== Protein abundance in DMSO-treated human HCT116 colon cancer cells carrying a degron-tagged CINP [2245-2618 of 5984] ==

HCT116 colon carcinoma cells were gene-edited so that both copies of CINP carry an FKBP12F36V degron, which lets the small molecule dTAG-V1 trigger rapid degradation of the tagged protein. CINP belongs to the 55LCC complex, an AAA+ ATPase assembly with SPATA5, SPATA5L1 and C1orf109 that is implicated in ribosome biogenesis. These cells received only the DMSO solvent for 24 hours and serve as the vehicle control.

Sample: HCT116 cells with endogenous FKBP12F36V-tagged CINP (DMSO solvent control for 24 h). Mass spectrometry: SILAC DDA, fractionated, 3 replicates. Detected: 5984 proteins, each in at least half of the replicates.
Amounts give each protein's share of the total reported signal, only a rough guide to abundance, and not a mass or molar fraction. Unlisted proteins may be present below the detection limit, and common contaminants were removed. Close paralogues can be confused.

Symbol	Protein	Share (ppm)
TMEM109	Voltage-gated monoatomic cation channel TMEM109	64
RIOX2	Ribosomal oxygenase 2	64
GGA1	ADP-ribosylation factor-binding protein GGA1	64
CNOT11	CCR4-NOT transcription complex subunit 11	64
DBT	Lipoamide acyltransferase component of branched-chain alpha-keto acid dehydrogenase complex, mitochondrial	64
LSM14B	Protein LSM14 homolog B	64
PDIA5	Protein disulfide-isomerase A5	64
ZPR1	Zinc finger protein ZPR1	64
SH3GLB2	Endophilin-B2	64
DAD1	Dolichyl-diphosphooligosaccharide--protein glycosyltransferase subunit DAD1	64
DYNLRB1/DYNLRB2	Dynein light chain roadblock-type 1	64
SDSL	Serine dehydratase-like	64
UBFD1	Ubiquitin domain-containing protein UBFD1	64
PEX14	Peroxisomal membrane protein PEX14	64
AAMP	Angio-associated migratory cell protein	64
ICAM1	Intercellular adhesion molecule 1	64
HGH1	Protein HGH1 homolog	63
PPCS	Phosphopantothenate--cysteine ligase	63
EARS2	Nondiscriminating glutamyl-tRNA synthetase EARS2, mitochondrial	63
HM13	Signal peptide peptidase	63
SNCG	Gamma-synuclein	63
PC	Pyruvate carboxylase, mitochondrial	63
UBE2Z	Ubiquitin-conjugating enzyme E2 Z	63
PKP2	Plakophilin-2	63
PPIE	Peptidyl-prolyl cis-trans isomerase E	63
ALDH4A1	Delta-1-pyrroline-5-carboxylate dehydrogenase, mitochondrial	63
GGH	Gamma-glutamyl hydrolase	63
DDX51	ATP-dependent RNA helicase DDX51	63
XPNPEP3	Xaa-Pro aminopeptidase 3	63
PFN2	Profilin	62
GPS1	COP9 signalosome complex subunit 1	62
EVPL	Envoplakin	62
MRPL17	Large ribosomal subunit protein bL17m	62
TERF2IP	Telomeric repeat-binding factor 2-interacting protein 1	62
DUS1L	tRNA-dihydrouridine(16/17) synthase [NAD(P)(+)]-like	62
HLA-B	HLA class I histocompatibility antigen, B alpha chain	62
SAP30BP	SAP30-binding protein	62
LGALS3	Galectin-3	62
ZNF384	Zinc finger protein 384	62
TPPP	Tubulin polymerization-promoting protein	62
FKBP9	Peptidyl-prolyl cis-trans isomerase FKBP9	62
CTDP1	RNA polymerase II subunit A C-terminal domain phosphatase	62
KIN	DNA/RNA-binding protein KIN17	62
DCAF7	DDB1- and CUL4-associated factor 7	62
SREBF1	Sterol regulatory element-binding protein 1	62
CNOT9	CCR4-NOT transcription complex subunit 9	62
CERS2	Ceramide synthase 2	62
XRCC4	DNA repair protein XRCC4	62
TUBB	Tubulin beta chain	62
C2orf69	Mitochondrial protein C2orf69	62
PDCL3	Phosducin-like protein 3	62
ATG9A	Autophagy-related protein 9A	61
NLE1	Notchless protein homolog 1	61
HMGCL	Hydroxymethylglutaryl-CoA lyase, mitochondrial	61
SUGP2	SURP and G-patch domain-containing protein 2	61
C5orf22	UPF0489 protein C5orf22	61
RAP1B/RAP1BL	Ras-related protein Rap-1b	61
PBXIP1	Pre-B-cell leukemia transcription factor-interacting protein 1	61
LRRC1	Leucine-rich repeat-containing protein 1	61
MRPL30	Large ribosomal subunit protein uL30m	61
HDDC2	5'-deoxynucleotidase HDDC2	61
SYAP1	Synapse-associated protein 1	61
EIF4G3	Eukaryotic translation initiation factor 4 gamma 3	61
PRKAB1	5'-AMP-activated protein kinase subunit beta-1	61
BID	BH3-interacting domain death agonist	61
PRIM2	DNA primase large subunit	61
DCAF16	DDB1- and CUL4-associated factor 16	61
RSU1	Ras suppressor protein 1	61
DNAJC11	DnaJ homolog subfamily C member 11	61
COASY	Bifunctional coenzyme A synthase	61
NDUFC2/NDUFC2-KCTD14	NADH dehydrogenase [ubiquinone] 1 subunit C2	61
CSNK1D	Casein kinase I isoform delta	60
DDX49	Probable ATP-dependent RNA helicase DDX49	60
TRIR	Telomerase RNA component interacting RNase	60
RBM42	RNA-binding protein 42	60
NT5C2	Cytosolic purine 5'-nucleotidase	60
NDUFA6	NADH dehydrogenase [ubiquinone] 1 alpha subcomplex subunit 6	60
FAM114A2	Protein FAM114A2	60
SORBS1	Sorbin and SH3 domain-containing protein 1	60
WDR75	WD repeat-containing protein 75	60
SCARB1	Scavenger receptor class B member 1	60
RRP7A	Ribosomal RNA-processing protein 7 homolog A	60
AFDN	Afadin	60
GYG1	Glycogenin-1	60
FLYWCH2	FLYWCH family member 2	60
ATP5MK	ATP synthase F(0) complex subunit k, mitochondrial	60
DHCR7	7-dehydrocholesterol reductase	60
LAMP2	Lysosome-associated membrane glycoprotein 2	60
NUFIP2	FMR1-interacting protein NUFIP2	60
DIS3L2	DIS3-like exonuclease 2	60
SEC24A	Protein transport protein Sec24A	60
OGFOD1	Prolyl 3-hydroxylase OGFOD1	60
L2HGDH	L-2-hydroxyglutarate dehydrogenase, mitochondrial	60
CRIP1	Cysteine-rich protein 1	60
HAGH	Hydroxyacylglutathione hydrolase, mitochondrial	59
GMPPB	Mannose-1-phosphate guanylyltransferase catalytic subunit beta	59
S100A16	Protein S100-A16	59
FRG1	Protein FRG1	59
ILK	Scaffold protein ILK	59
GPD1L	Glycerol-3-phosphate dehydrogenase 1-like protein	59
NDUFB9	NADH dehydrogenase [ubiquinone] 1 beta subcomplex subunit 9	59
CHMP2B	Charged multivesicular body protein 2b	59
ASAP2	Arf-GAP with SH3 domain, ANK repeat and PH domain-containing protein 2	59
LSM1	U6 snRNA-associated Sm-like protein LSm1	59
PPIH	Peptidyl-prolyl cis-trans isomerase H	59
YAP1	Transcriptional coactivator YAP1	59
BTAF1	TATA-binding protein-associated factor 172	59
AP3M1	AP-3 complex subunit mu-1	59
LARS2	Leucine--tRNA ligase, mitochondrial	59
RPL7L1	Ribosomal protein uL30-like	59
UCHL3	Ubiquitin carboxyl-terminal hydrolase isozyme L3	58
TNKS1BP1	182 kDa tankyrase-1-binding protein	58
WAPL	Wings apart-like protein homolog	58
ZC3H15	Zinc finger CCCH domain-containing protein 15	58
LRWD1	Leucine-rich repeat and WD repeat-containing protein 1	58
NSDHL	Sterol-4-alpha-carboxylate 3-dehydrogenase, decarboxylating	58
PHLDB3	Pleckstrin homology-like domain family B member 3	58
SLC4A2	Anion exchange protein 2	58
POLR3C	DNA-directed RNA polymerase III subunit RPC3	58
LGMN	Legumain	58
ERLIN1	Erlin-1	58
CDK2	Cyclin-dependent kinase 2	58
VPS13C	Intermembrane lipid transfer protein VPS13C	58
MRPL43	Large ribosomal subunit protein mL43	58
MEX3D	RNA-binding protein MEX3D	58
BIN1	Myc box-dependent-interacting protein 1	58
BPTF	Nucleosome-remodeling factor subunit BPTF	58
NFU1	NFU1 iron-sulfur cluster scaffold homolog, mitochondrial	58
CBX8	Chromobox protein homolog 8	58
WASHC5	WASH complex subunit 5	58
NAPG	Gamma-soluble NSF attachment protein	58
NOL10	Nucleolar protein 10	57
MYO1D	Unconventional myosin-Id	57
MYDGF	Myeloid-derived growth factor	57
PPIL1	Peptidyl-prolyl cis-trans isomerase-like 1	57
DYNC1LI2	Cytoplasmic dynein 1 light intermediate chain 2	57
RBM19	Probable RNA-binding protein 19	57
GOLGA5	Golgin subfamily A member 5	57
DNAJC2	DnaJ homolog subfamily C member 2	57
TPP2	Tripeptidyl-peptidase 2	57
IKBIP	Inhibitor of nuclear factor kappa-B kinase-interacting protein	57
ERGIC1	Endoplasmic reticulum-Golgi intermediate compartment protein 1	57
MED14	Mediator of RNA polymerase II transcription subunit 14	57
TRNT1	CCA tRNA nucleotidyltransferase 1, mitochondrial	57
ARMC6	Armadillo repeat-containing protein 6	57
POLR2C	DNA-directed RNA polymerase II subunit RPB3	57
SFSWAP	Splicing factor, suppressor of white-apricot homolog	57
POGZ	Pogo transposable element with ZNF domain	57
NUDCD2	NudC domain-containing protein 2	57
SLX9	Ribosome biogenesis protein SLX9 homolog	57
ENSA	Alpha-endosulfine	57
HIKESHI	Protein Hikeshi	57
OCLN	Occludin	57
DPP9	Dipeptidyl peptidase 9	57
COG3	Conserved oligomeric Golgi complex subunit 3	57
ARFGAP1	ADP-ribosylation factor GTPase-activating protein 1	57
MORC2	ATPase MORC2	57
MEPCE	7SK snRNA methylphosphate capping enzyme	57
IWS1	Protein IWS1 homolog	56
BRAT1	Integrator complex assembly factor BRAT1	56
ECHDC1	Ethylmalonyl-CoA decarboxylase	56
KIFBP	KIF-binding protein	56
IMP4	U3 small nucleolar ribonucleoprotein protein IMP4	56
MTIF2	Translation initiation factor IF-2, mitochondrial	56
UQCC2	Ubiquinol-cytochrome c reductase complex assembly factor 2	56
MXRA7	Matrix-remodeling-associated protein 7	56
PRMT3	Protein arginine N-methyltransferase 3	56
YY1	Transcriptional repressor protein YY1	56
SCAMP3	Secretory carrier-associated membrane protein 3	56
UBL4A	Ubiquitin-like protein 4A	56
LRRFIP2	Leucine-rich repeat flightless-interacting protein 2	56
THOC3	THO complex subunit 3	56
PI4K2A	Phosphatidylinositol 4-kinase type 2-alpha	56
KLK6	Kallikrein-6	56
TARDBP	TAR DNA-binding protein 43	56
PPP1R12C	Protein phosphatase 1 regulatory subunit 12C	56
GTPBP3	5-taurinomethyluridine-[tRNA] synthase subunit GTPB3, mitochondrial	56
MRM3	rRNA methyltransferase 3, mitochondrial	56
DUSP3	Dual specificity protein phosphatase 3	56
TBK1	Serine/threonine-protein kinase TBK1	56
DHRS2	Dehydrogenase/reductase SDR family member 2, mitochondrial	56
AGO2	Protein argonaute-2	56
RPAP3	RNA polymerase II-associated protein 3	55
KIF2C	Kinesin-like protein KIF2C	55
TIMM13	Mitochondrial import inner membrane translocase subunit Tim13	55
EML2	Echinoderm microtubule-associated protein-like 2	55
SLC25A13	Electrogenic aspartate/glutamate antiporter SLC25A13, mitochondrial	55
MRPS14	Small ribosomal subunit protein uS14m	55
COPS7A	COP9 signalosome complex subunit 7a	55
TUBB3	Tubulin beta-3 chain	55
CORO7	Coronin-7	55
C11orf54	Ester hydrolase C11orf54	55
MESD	LRP chaperone MESD	55
EXOSC5	Exosome complex component RRP46	55
CRAT	Carnitine O-acetyltransferase	55
CLEC3B	Tetranectin	55
PMM2	Phosphomannomutase 2	55
FAU	Ubiquitin-like FUBI-ribosomal protein eS30 fusion protein	55
CSTF2T	Cleavage stimulation factor subunit 2 tau variant	55
TXLNG	Gamma-taxilin	55
PPIG	Peptidyl-prolyl cis-trans isomerase G	55
IMPDH1	Inosine-5'-monophosphate dehydrogenase 1	55
ZNRD2	Protein ZNRD2	55
TAB2	TGF-beta-activated kinase 1 and MAP3K7-binding protein 2	55
UBAP2	Ubiquitin-associated protein 2	55
RABGGTA	Geranylgeranyl transferase type-2 subunit alpha	55
AGPAT5	1-acyl-sn-glycerol-3-phosphate acyltransferase epsilon	54
STX3	Syntaxin-3	54
SOX9	Transcription factor SOX-9	54
UBE3A	Ubiquitin-protein ligase E3A	54
LPCAT1	Lysophosphatidylcholine acyltransferase 1	54
PSMG1	Proteasome assembly chaperone 1	54
IRGQ	Immunity-related GTPase family Q protein	54
CASK	Peripheral plasma membrane protein CASK	54
ACAA1	3-ketoacyl-CoA thiolase, peroxisomal	54
PPAN	Suppressor of SWI4 1 homolog	54
NDUFAF2	NADH dehydrogenase [ubiquinone] 1 alpha subcomplex assembly factor 2	54
PIP4K2C	Phosphatidylinositol 5-phosphate 4-kinase type-2 gamma	54
TGM2	Protein-glutamine gamma-glutamyltransferase 2	54
AP1M2	AP-1 complex subunit mu-2	54
COMMD3-BMI1	Polycomb complex protein BMI-1	54
ZCCHC8	Zinc finger CCHC domain-containing protein 8	54
LRCH3	DISP complex protein LRCH3	54
PLCB3	1-phosphatidylinositol 4,5-bisphosphate phosphodiesterase beta-3	53
POLR1B	DNA-directed RNA polymerase I subunit RPA2	53
ATP6V1G1	V-type proton ATPase subunit G 1	53
TBC1D15	TBC1 domain family member 15	53
STX18	Syntaxin-18	53
CDK5RAP3	CDK5 regulatory subunit-associated protein 3	53
UBE2S	Ubiquitin-conjugating enzyme E2 S	53
GAMT	Guanidinoacetate N-methyltransferase	53
MAL2	Protein MAL2	53
HELLS	Lymphoid-specific helicase	53
POFUT1	GDP-fucose protein O-fucosyltransferase 1	53
NUDT19	Acyl-coenzyme A diphosphatase NUDT19	53
ATP6AP1	V-type proton ATPase subunit S1	53
GPRC5A	Retinoic acid-induced protein 3	53
WDHD1	WD repeat and HMG-box DNA-binding protein 1	53
CCNL2	Cyclin-L2	53
ATP2B4	Plasma membrane calcium-transporting ATPase 4	53
TRIM32	E3 ubiquitin-protein ligase TRIM32	53
GNG5	Guanine nucleotide-binding protein G(I)/G(S)/G(O) subunit gamma-5	53
IL18	Interleukin-18	53
TACO1	Translational activator of cytochrome c oxidase 1	53
CACTIN	Splicing factor Cactin	52
MFAP1	Microfibrillar-associated protein 1	52
NEMF	Ribosome quality control complex subunit NEMF	52
PTGR2	Prostaglandin reductase 2	52
SCAMP1	Secretory carrier-associated membrane protein 1	52
INO80C	INO80 complex subunit C	52
MTX2	Metaxin-2	52
ELOA	Elongin-A	52
ATP5IF1	ATPase inhibitor, mitochondrial	52
CCDC22	Coiled-coil domain-containing protein 22	52
HSPA14	Heat shock 70 kDa protein 14	52
SNAP23	Synaptosomal-associated protein 23	52
RCN2	Reticulocalbin-2	52
LEO1	RNA polymerase-associated protein LEO1	52
TRIP11	Thyroid receptor-interacting protein 11	52
VAMP8	Vesicle-associated membrane protein 8	52
MAPK3	Mitogen-activated protein kinase 3	52
CWC15	Spliceosome-associated protein CWC15 homolog	52
NDUFA12	NADH dehydrogenase [ubiquinone] 1 alpha subcomplex subunit 12	52
COLGALT1	Procollagen galactosyltransferase 1	52
WDR5	WD repeat-containing protein 5	52
MAP2K4	Dual specificity mitogen-activated protein kinase kinase 4	52
MARCKSL1	MARCKS-related protein	52
DNAJC10	DnaJ homolog subfamily C member 10	51
SDF4	45 kDa calcium-binding protein	51
FAM114A1	Protein NOXP20	51
YKT6	Synaptobrevin homolog YKT6	51
CSNK1A1	Casein kinase I isoform alpha	51
MCAM	Cell surface glycoprotein MUC18	51
RECQL	ATP-dependent DNA helicase Q1	51
NIPSNAP2	Protein NipSnap homolog 2	51
YBEY	Endoribonuclease YbeY	51
WDR70	WD repeat-containing protein 70	51
USP19	Ubiquitin carboxyl-terminal hydrolase 19	51
HS1BP3	HCLS1-binding protein 3	51
ADPRS	ADP-ribosylhydrolase ARH3	51
DPM1	Dolichol-phosphate mannosyltransferase subunit 1	51
MPP7	MAGUK p55 subfamily member 7	51
SCPEP1	Retinoid-inducible serine carboxypeptidase	50
MRPS28	Small ribosomal subunit protein bS1m	50
PIGS	GPI-anchor transamidase component PIGS	50
LAS1L	Ribosomal biogenesis protein LAS1L	50
UFM1	Ubiquitin-fold modifier 1	50
EXOSC6	Exosome complex component MTR3	50
CCND1	G1/S-specific cyclin-D1	50
SNRPF	Small nuclear ribonucleoprotein F	50
PTPN6	Tyrosine-protein phosphatase non-receptor type 6	50
PRPF39	Pre-mRNA-processing factor 39	50
MTRF1	Peptide chain release factor 1, mitochondrial	50
ZC3HAV1	Zinc finger CCCH-type antiviral protein 1	50
LYN	Tyrosine-protein kinase Lyn	50
MRPS17	Small ribosomal subunit protein uS17m	50
POLD1	DNA polymerase delta catalytic subunit	50
MRPS26	Small ribosomal subunit protein mS26	50
MRPL45	Large ribosomal subunit protein mL45	50
GLB1	Beta-galactosidase	50
AKAP13	A-kinase anchor protein 13	50
NCSTN	Nicastrin	50
URB1	Nucleolar pre-ribosomal-associated protein 1	50
WDR82	WD repeat-containing protein 82	50
TSTD1	Thiosulfate:glutathione sulfurtransferase	50
PPP4R3A	Serine/threonine-protein phosphatase 4 regulatory subunit 3A	49
SNX19	Sorting nexin-19	49
SPECC1L	Cytospin-A	49
BIN3	Bridging integrator 3	49
MPI	Mannose-6-phosphate isomerase	49
TIMM9	Mitochondrial import inner membrane translocase subunit Tim9	49
PARVA	Alpha-parvin	49
SMYD5	Protein-lysine N-trimethyltransferase SMYD5	49
DNAJA4	DnaJ homolog subfamily A member 4	49
NIP7	60S ribosome subunit biogenesis protein NIP7 homolog	49
FDX1	Adrenodoxin, mitochondrial	49
CMTM7	CKLF-like MARVEL transmembrane domain-containing protein 7	49
A0A1W2PRB8	Cofactor required for Sp1 transcriptional activation subunit 6	49
PSMF1	Proteasome inhibitor PI31 subunit	49
HTT	Huntingtin	49
GTSF1	Gametocyte-specific factor 1	49
EDF1	Endothelial differentiation-related factor 1	49
CSRP2	Cysteine and glycine-rich protein 2	49
PPFIBP1	Liprin-beta-1	49
NR2C2AP	Nuclear receptor 2C2-associated protein	49
ACOX1	Peroxisomal acyl-coenzyme A oxidase 1	49
EXOSC2	Exosome complex component RRP4	49
TMED7	Transmembrane emp24 domain-containing protein 7	49
AGFG1	Arf-GAP domain and FG repeat-containing protein 1	49
EXD2	Exonuclease 3'-5' domain-containing protein 2	49
TNFSF9	Tumor necrosis factor ligand superfamily member 9	49
KIF2A	Kinesin-like protein KIF2A	49
STK3	Serine/threonine-protein kinase 3	48
CDA	Cytidine deaminase	48
EIPR1	EARP and GARP complex-interacting protein 1	48
AQR	RNA helicase aquarius	48
NUP188	Nucleoporin NUP188	48
RB1	Retinoblastoma-associated protein	48
ATP6AP2	Renin receptor	48
SPINDOC	Spindlin interactor and repressor of chromatin-binding protein	48
DHPS	Deoxyhypusine synthase	48
HACD3	Very-long-chain (3R)-3-hydroxyacyl-CoA dehydratase 3	48
PIP4K2A	Phosphatidylinositol 5-phosphate 4-kinase type-2 alpha	48
GMPR2	GMP reductase 2	48
TRMT5	tRNA (guanine(37)-N(1))-methyltransferase	48
CALCOCO2	Calcium-binding and coiled-coil domain-containing protein 2	48
CCNT1	Cyclin-T1	48
EIF2B5	Translation initiation factor eIF2B subunit epsilon	48
CZIB	CXXC motif containing zinc binding protein	48
SPTLC2	Serine palmitoyltransferase 2	48
NDC80	Kinetochore protein NDC80 homolog	48
EMC8	ER membrane protein complex subunit 8	48
ARHGAP17	Rho GTPase-activating protein 17	48
UCK2	Uridine-cytidine kinase 2	48
FBXO22	F-box only protein 22	48
HIP1	Huntingtin-interacting protein 1	48
POLR2L	DNA-directed RNA polymerases I, II, and III subunit RPABC5	48
AUP1	Lipid droplet-regulating VLDL assembly factor AUP1	47
JUNB	Transcription factor JunB	47
TMED2	Transmembrane emp24 domain-containing protein 2	47
ARPC2	Actin-related protein 2/3 complex subunit 2	47
NDUFB5	NADH dehydrogenase [ubiquinone] 1 beta subcomplex subunit 5, mitochondrial	47
HOOK1	Protein Hook homolog 1	47
HMOX1	Heme oxygenase 1	47
NCAPG	Condensin complex subunit 3	47
LSM12	Protein LSM12	47
TAF4	Transcription initiation factor TFIID subunit 4	47
THEM6	Protein THEM6	47
TMEM63B	Mechanosensitive cation channel TMEM63B	47
NIT2	Omega-amidase NIT2	47
CDKN1A	Cyclin-dependent kinase inhibitor 1	47
COX17	Cytochrome c oxidase copper chaperone	47
RTKN	Rhotekin	47
HLTF	Helicase-like transcription factor	47